# Hippocampal proteome of Fmr1 knockout versus wild-type mice on a casein-based diet

Fmr1 knockout mice, the standard model of fragile X syndrome, lack FMRP, an RNA-binding protein that represses translation of many synaptic mRNAs. Hippocampus from knockout and wild-type mice, both fed a casein-based control diet, was compared by label-free shotgun proteomics.

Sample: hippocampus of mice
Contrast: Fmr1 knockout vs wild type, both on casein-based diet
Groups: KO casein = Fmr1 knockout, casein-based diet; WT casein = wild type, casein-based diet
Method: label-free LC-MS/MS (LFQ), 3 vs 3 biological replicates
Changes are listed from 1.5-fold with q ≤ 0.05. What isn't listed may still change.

Of 2071 proteins tested, none was higher and 1 lower in “KO casein” than in “WT casein”.

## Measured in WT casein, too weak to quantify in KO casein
{"Symbol": "Fmr1", "Replicates detected": "3/3"}

FMRP, the product of the deleted gene, was detected in wild-type hippocampus and not detected in the knockout, confirming the genotypes.